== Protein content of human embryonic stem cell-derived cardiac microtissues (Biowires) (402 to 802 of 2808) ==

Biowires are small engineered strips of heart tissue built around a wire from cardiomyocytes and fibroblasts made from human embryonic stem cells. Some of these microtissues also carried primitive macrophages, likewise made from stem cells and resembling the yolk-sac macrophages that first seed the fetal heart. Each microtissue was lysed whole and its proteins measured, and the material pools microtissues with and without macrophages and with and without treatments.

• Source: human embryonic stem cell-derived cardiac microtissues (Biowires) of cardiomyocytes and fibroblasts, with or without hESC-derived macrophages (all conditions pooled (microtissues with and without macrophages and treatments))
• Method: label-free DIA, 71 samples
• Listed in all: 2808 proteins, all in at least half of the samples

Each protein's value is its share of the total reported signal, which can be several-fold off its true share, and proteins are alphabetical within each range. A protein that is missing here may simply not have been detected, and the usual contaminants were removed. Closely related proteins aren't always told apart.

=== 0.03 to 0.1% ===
ABAT; ACSL1; ADD1; ADSS1; AGL; AK1; AKR1A1; AKR1B1; ANXA11.
APOO; ARPC2; ARPC3; ATIC; BTD; C1QBP; CCT2; CLIC1; COL4A1.
COX17; CUTA; CYCS; DDX5; DHX9; DPYSL3; ECI2; EEF1D; ELOB.
ERP29; FAU; FBL; FLOT2; FMOD; FSCN1; FXR2; GLB1; GLO1.
GNAI2; GSTK1; GYS1; H2AZ2; H3-7; HNRNPAB; HNRNPH2; HSDL1; HSPB8.
HYOU1; IARS2; IDH3B; IQGAP1; ISOC2; JUP; KRT18; KRT19; LEMD2.
LMAN2; LMNB2; MFGE8; MTCH2; MVP; MYOZ2; NCAM1; NDUFA5; NDUFB8.
NDUFS8; NIPSNAP2; OPA1; PABPC1; PCYOX1; PDIA6; PKP2; POSTN; PRDX4.
PRKAR1A; PSMD14; PSMD7; PTGR3; QPRT; RAB5B; RHOA; RPL12; RPL21.
RPL27; RPL35A; RPL36; RPL9; RPN2; RPS12; RPS13; RPS15A; RPS2.
RPS21; RPS23; RPS25; RPS27L; RTN4; SCARB2; SEC22B; SEPTIN2; SERPINB6.
SLC25A12; SLC2A1; SLIRP; SORBS2; SPCS2; SURF4; THY1; TRA2B; UQCRB.
VCL; YWHAQ.

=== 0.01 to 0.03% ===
ACAD9; ACADS; ACADSB; ACOT9; ACP1; ACP2; ACSL3; ACTN4; ACTR1A; ACTR2; ADH5; AFG3L2.
AGT; AIMP1; AK2; ALDH1B1; ALDH6A1; ALDH9A1; ALYREF; ANXA1; AP2A1; APOD; ARF1; ARHGAP1.
ARHGDIA; ASAH1; ASPH; ATP5MK; ATP6V0A1; ATP6V1A; ATRN; BANF1; BCHE; BLMH; CALM1/CALM2/CALM3; CALU.
CAMK2D; CAND1; CAP1; CAP2; CAPG; CAPZA1; CAPZA2; CAPZB; CCT5; CCT7; CD36; CD44.
CD59; CD81; CDC42; CDH2; CHCHD3; CHCHD6; CIRBP; CISD1; CLIC4; CLU; CNBP; COL12A1.
COL1A2; COL4A2; COPA; COPB1; COPE; CPB2; CPN2; CPVL; CRYZ; CTNND1; CTSC; CTSZ.
DAG1; DARS1; DCTN2; DDX39A; DNAJC11; DNM1L; DPP7; DUSP3; DUT; ECHS1; EIF3A; EIF4A3.
EPRS1; ERLIN2; ETFDH; FABP5; FDXR; FKBP1A; FKBP2; FKBP3; FLNA; FLOT1; FN1; FUBP1.
FUCA1; GAA; GALK1; GBE1; GDI1; GET3; GFM1; GLRX5; GNAS; GNB2; GPX1; GRPEL1.
GSTO1; HDAC2; HIBCH; HLA-B; HMGB3; HMOX2; HNRNPH3; HNRNPUL2; HRC; HSP90AB2P; HSPA4; IDH3G.
IGF2BP3; ILF2; ILVBL; IMPA1; ISOC1; ISYNA1; KCTD12; KHDRBS1; KHSRP; KPNA2; KPNB1; LAP3.
LASP1; LCAT; LCP1; LETM1; LGALS3BP; LMNB1; LONP1; LRRC47; LRRC59; LSS; MACROH2A2; MAGOH/MAGOHB.
MARS1; MATR3; MCCC2; MCM5; MCM6; MCM7; ME2; MLEC; MLIP; MPC2; MRPL12; MRPL15.
MRPL50; MRPS9; MT-ATP8; MTARC2; MTHFD1; MTX2; MYG1; MYL6; MYO1C; MYOF; MYOM1; NACA.
NARS1; NDUFA10; NDUFA11; NDUFA12; NDUFA4; NDUFB3; NDUFS5; NDUFS6; NDUFS7; NEBL; NES; NIPSNAP1.
NME2; NOP56; NOP58; NPEPPS; NSDHL; NUBPL; OCIAD1; OXCT1; P4HA1; PA2G4; PABPN1/BCL2L2; PAFAH1B1.
PAICS; PCCB; PDHX; PDIA4; PEBP1; PFKL; PGD; PHGDH; PLD3; PLIN3; PON2; POPDC2.
PPP1CB; PRAF2; PRCP; PRKDC; PSMA1; PSMA2; PSMA4; PSMA5; PSMA6; PSMA7; PSMC3; PSMC6.
PSMD2; PSME1; PTGES2; PYCR2; RAB11B; RAB21; RAB2A; RAB6A; RAP1A; RBM14; RHOC; RNPS1.
RPL10A; RPL17; RPL19; RPL23; RPL3; RPL37A; RPL5; RPL8; RPS10; RPS17; RPS19; RPS20.
RPS24; RTRAF; RUVBL1; RUVBL2; SAFB; SAMM50; SAR1A; SCCPDH; SCO1; SEC23A; SEC31A; SETSIP/SET.
SF3B3; SH3BGR; SHMT2; SLC25A13; SLC2A3; SMPX; SMS; SMYD1; SND1; SNRNP200; SNRPGP15/SNRPG; SRSF11.
SRSF2; SRSF4; SSB; ST13; STAT1; STOML2; STRN; STX7; SUCLG1; SUGP2; SYNCRIP; TIMM13.
TLN1; TMED10; TMED9; TMEM109; TMEM65; TPM2; TPM4; TRIM54; TRIM55; UGGT1; UGP2; UQCR10.
VCAN; XPO1; ZNF512.